Title: Protein abundance in wild-type mouse splenic CD8 T cells (rows 1–387 of 3491)

CD8 T cells were isolated from the spleens of wild-type mice and their whole-cell proteome was measured by label-free mass spectrometry. These cells serve as the control group in a study of T cell-specific deletion of the mitochondrial ADP/ATP translocase Ant2.

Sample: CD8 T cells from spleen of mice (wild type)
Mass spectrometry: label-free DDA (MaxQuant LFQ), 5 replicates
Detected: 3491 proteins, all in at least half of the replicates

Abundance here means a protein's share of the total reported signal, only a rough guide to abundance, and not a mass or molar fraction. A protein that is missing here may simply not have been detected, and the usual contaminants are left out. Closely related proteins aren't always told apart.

Actg1  4.9%
H2bc3  1.5%
Gapdh  1.5%
Myh9  1.4%
H4c1  1.4%
Coro1a  1.2%
Hspa8  1.1%
Eef1a1  1.1%
Hsp90ab1  1%
Ppia  0.99%
Eno1  0.94%
H3c2  0.89%
Lcp1  0.82%
H2ac20/Hist2h2aa1  0.8%
Pfn1  0.77%
H1f3  0.7%
Cfl1  0.66%
Tkt  0.65%
Flna  0.64%
Eef2  0.64%
Msn  0.63%
Ldha  0.62%
Vim  0.62%
Arhgdib  0.61%
Lmnb1  0.61%
Hnrnpa2b1  0.58%
Pkm  0.58%
Atp5f1b  0.53%
Mdh1  0.51%
Atp5f1a  0.51%
Ncl  0.5%
Tuba1b  0.49%
Hnrnpu  0.48%
Tubb4b/Tubb4a  0.46%
Hnrnpk  0.43%
Actn1  0.43%
Hnrnpa3  0.42%
Cap1  0.41%
Anxa6  0.4%
Macroh2a1  0.38%
Rps27a/Ubc/Ubb  0.37%
Uba1  0.34%
Cotl1  0.34%
Samhd1  0.34%
Aldoa  0.33%
Actr3  0.33%
Hnrnpm  0.32%
Gimap4  0.32%
Pdia3  0.32%
Npm1  0.31%
Mdh2  0.3%
Hnrnpf  0.28%
Slc25a4  0.28%
Tln1  0.28%
Rac2  0.26%
Ran  0.26%
Lta4h  0.25%
Vcp  0.25%
Ddx5  0.25%
Ddx39b  0.25%
Arhgdia  0.25%
Akr1b1  0.24%
H1-5  0.24%
Ptpn6  0.24%
Sfpq  0.24%
Hsp90aa1  0.24%
Hnrnpl  0.23%
Pgk1  0.23%
Ptprc  0.23%
Eif4a1  0.22%
Rpsa  0.22%
Nme2  0.22%
Ahcy  0.21%
Rps3  0.21%
Ptbp1  0.21%
Stat1  0.21%
Cltc  0.21%
Prdx1  0.2%
Hspd1  0.2%
Actr2  0.2%
Wdr1  0.19%
Prdx6  0.19%
Esyt1  0.19%
Iqgap1  0.19%
Lgals1  0.19%
Nop56  0.19%
Rpl6  0.19%
Rpl4  0.18%
Aco2  0.18%
Rps4x  0.18%
Hspa9  0.18%
Actb  0.18%
Rps2  0.18%
Hmgb1  0.17%
Hnrnpd  0.17%
Tmpo  0.17%
Rps8  0.17%
Atic  0.17%
Top2b  0.17%
Cct5  0.17%
Rps6ka4  0.16%
Dhx9  0.16%
Gdi2  0.16%
Hspa5  0.16%
Lbr  0.16%
Cct4  0.16%
Cct8  0.16%
Ywhaz  0.16%
Ddx21  0.16%
Capzb  0.15%
Arpc2  0.15%
Cbx3  0.15%
Gpi  0.15%
Hadha  0.15%
Sp100  0.15%
Rpl18  0.15%
Clic1  0.15%
Cct3  0.15%
Glud1  0.15%
Nop58  0.15%
Cct2  0.15%
Lsp1  0.15%
Tcp1  0.15%
Snrnp200  0.15%
Rpl7  0.15%
Rps9  0.14%
Pyhin1/Ifi214  0.14%
Mybbp1a  0.14%
H1-4  0.14%
Acaa2  0.14%
Hmgb2  0.14%
Dync1h1  0.14%
Rps7  0.14%
Rack1  0.14%
Slc25a5  0.13%
Hp1bp3  0.13%
Arpc1b  0.13%
Ppp1ca  0.13%
Apex1  0.13%
Nono  0.13%
Sh3kbp1  0.13%
Rpl3  0.13%
Prpf8  0.13%
Cct6a  0.13%
Tardbp  0.13%
Rpl7a  0.13%
Calr  0.13%
Il16  0.13%
Pebp1  0.13%
Tubb5  0.13%
Rps3a  0.13%
Fbl  0.12%
Rplp0  0.12%
Hspa4  0.12%
Sod1  0.12%
Trim28  0.12%
Rpl13  0.12%
Dkc1  0.12%
Thy1  0.12%
Tpi1  0.12%
Arpc4  0.12%
Rpl23  0.11%
Srsf3  0.11%
Dpysl2  0.11%
Stip1  0.11%
Rps11  0.11%
Septin1  0.11%
Got2  0.11%
Srsf1  0.11%
Ifi47  0.11%
Arhgef1  0.11%
Rhoa/Rhoc  0.11%
Slc25a3  0.11%
Tapbp  0.11%
Hnrnpul2  0.11%
Rps6  0.11%
Rpl14  0.11%
Cct7  0.1%
Arhgap45  0.1%
Tufm  0.1%
Phb2  0.1%
Arf1/Arf3  0.1%
Park7  0.1%
Slc25a12  0.1%
Sf3b3  0.1%
Hnrnpa1  0.1%
Rps16  0.1%
Pabpc1  0.1%
Rps14  0.1%
Eif4a3  0.1%
Hspe1  0.1%
Dhx15  0.099%
Capza1  0.098%
Rpl8  0.098%
Eif5a  0.097%
Eef1g  0.097%
Itgb2  0.096%
Stk4  0.095%
Fermt3  0.095%
Ahnak  0.095%
Ywhae  0.095%
Hnrnpa0  0.094%
Sptbn1  0.094%
Acat1  0.094%
Eftud2  0.094%
Psmb1  0.093%
Hnrnpc  0.093%
Ccs  0.093%
Rpl5  0.092%
Uqcrc1  0.092%
Evl  0.091%
Phb1  0.091%
Rcc2  0.09%
Hsp90b1  0.09%
Actn4  0.089%
Rpl12  0.089%
Cs  0.089%
Set  0.088%
Dbnl  0.088%
Psma7  0.087%
Gstp1/Gstp2  0.087%
Pa2g4  0.086%
Cnn2  0.086%
Twf2  0.085%
Capn1  0.085%
Hnrnpab  0.085%
Lasp1  0.085%
Nup210  0.085%
Xpc  0.085%
Ssb  0.085%
Uggt1  0.084%
Hadhb  0.084%
Syncrip  0.083%
Dars1  0.083%
H1-1  0.083%
Rap1b  0.082%
Ezr  0.082%
U2af2  0.081%
Mthfd1l  0.081%
Ppib  0.08%
Ganab  0.08%
Eif3a  0.08%
Rpl24  0.08%
Rpl31  0.079%
Lck  0.079%
Rpl10/Rpl10l  0.078%
Gnai2  0.078%
Canx  0.077%
Psma6  0.077%
Pgam1  0.076%
Pdcd4  0.076%
Septin9  0.076%
Rpl11  0.075%
Pgd  0.075%
Ogdh  0.075%
Atp1a1  0.075%
Elavl1  0.075%
Mtco2  0.075%
Sf3b1  0.074%
Pcbp2  0.074%
Supt16h  0.074%
Sun2  0.074%
Dock2  0.074%
Sub1  0.074%
P4hb  0.074%
Tcof1  0.074%
Rpl28  0.074%
Rbmxl1  0.074%
Sdha  0.074%
Prpf19  0.073%
Psmb4  0.071%
Pfkp  0.071%
Mif  0.071%
Hk1  0.07%
Vars1  0.07%
Rpl9  0.07%
Cdc42  0.07%
Myo1g  0.07%
Parp1  0.07%
Me2  0.07%
Pdcd6ip  0.07%
Gart  0.068%
Septin6  0.068%
Rps13  0.068%
Fasn  0.067%
Rps20  0.067%
Shmt2  0.067%
Psma4  0.067%
Dcps  0.067%
Rpl22  0.067%
Plec  0.067%
Septin7  0.067%
Matr3  0.066%
Capza2  0.066%
Vdac1  0.065%
Rpl23a  0.065%
H2-K1  0.065%
Vdac2  0.065%
Gsr  0.065%
Sumo2  0.065%
Pcbp1  0.064%
Sf3a1  0.064%
Rpl27a  0.064%
Copa  0.063%
Chd4  0.063%
Mthfd1  0.063%
Rpl21  0.063%
Rps5  0.063%
Pfas  0.062%
Anp32b  0.062%
Uqcrc2  0.062%
Khsrp  0.062%
Tagln2  0.062%
Rpl18a  0.062%
Ostf1  0.062%
Ctsd  0.061%
Txn  0.061%
Hcfc1  0.061%
Rnf213  0.061%
Prdx2  0.061%
Adh5  0.061%
Rbm3  0.061%
Rbbp4  0.06%
Serbp1  0.06%
Ddx17  0.059%
Myl6  0.059%
Aldh9a1  0.059%
Hcls1  0.059%
H1-2  0.059%
Eef1d  0.059%
Rpl13a  0.059%
Snd1  0.059%
Srsf2  0.059%
Vasp  0.058%
Cndp2  0.058%
Nherf1  0.058%
Sf3b2  0.058%
Ndufs1  0.058%
Rbm39  0.057%
Dnm2  0.056%
Smc1a  0.056%
Bin2  0.055%
Prps1  0.055%
U2af1  0.055%
Nans  0.055%
Pak2  0.055%
Rpl26  0.055%
Etfa  0.055%
Sars1  0.055%
Ssrp1  0.055%
Psmb8  0.055%
Nsun2  0.054%
Psmd2  0.054%
Sfxn3  0.054%
Smc3  0.054%
Eif2s3x  0.054%
Psip1  0.054%
Pgm2  0.053%
Cse1l  0.053%
Ppp2ca  0.053%
Tap1  0.053%
Psme1  0.053%
Mtap  0.053%
Sp110  0.053%
Sptan1  0.053%
Atp5f1c  0.053%
Usp5  0.052%
Srrt  0.052%
Taldo1  0.052%
Cad  0.052%
Rpl27  0.052%
Eprs1  0.052%
Rpl15  0.051%
Rps15a  0.051%
Acin1  0.051%
Esd  0.051%
Rhog  0.051%
Naca  0.051%
Cnbp  0.051%
Erap1  0.051%
Ddx1  0.051%
Rab11b/Rab11a  0.051%
Idh2  0.05%
Anp32a  0.05%
Actbl2  0.05%
Rpl17  0.05%
Eif2s1  0.05%

Cytoskeletal and leukocyte-specific actin regulators are prominent near the top, including coronin-1A, plastin-2 and Rho GDP-dissociation inhibitor 2. Histones, glycolytic enzymes and chaperones also rank highly. GTPase IMAP family member 4 and SAMHD1, both typical of resting lymphocytes, appear among the more abundant proteins.